**LMNB1 Uncharacterized protein, Cavia porcellus**

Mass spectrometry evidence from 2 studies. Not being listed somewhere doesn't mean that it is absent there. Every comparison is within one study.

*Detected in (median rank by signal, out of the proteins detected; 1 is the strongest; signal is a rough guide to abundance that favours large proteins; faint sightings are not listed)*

  retina: #99 of 6600 (1 study)
  choroid: #100 of 6700 (1 study)
  sclera: #120 of 6100 (1 study)
  cochlea: #200 of 1300 (1 study)